== Sus scrofa protein geranylgeranyltransferase type I subunit beta (PGGT1B) [ENSSSCP00000015121.4] ==

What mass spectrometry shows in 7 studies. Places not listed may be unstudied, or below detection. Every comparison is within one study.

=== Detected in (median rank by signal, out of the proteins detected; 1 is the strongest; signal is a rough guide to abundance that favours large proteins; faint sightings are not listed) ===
lung [no. 2400 of 6100 (1 study)]
pituitary gland [no. 2800 of 6400 (1 study)]
jejunum [no. 2100 of 3500 (1 study)]
cecum [no. 2400 of 3500 (1 study)]
pancreatic ductal organoids [no. 4400 of 8300 (1 study)]
longissimus dorsi muscle [no. 3500 of 5100 (1 study)]
liver [no. 3800 of 5600 (1 study)]
pancreas [no. 4600 of 6900 (1 study)]

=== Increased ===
6 months vs 0 months old, large-body Lijiang pigs, in longissimus dorsi muscle of large-body Lijiang pigs: 2.6× (n=3)
6 months vs 0 months old, small-body Lijiang pigs, in longissimus dorsi muscle of small-body Lijiang pigs: 2× (n=3)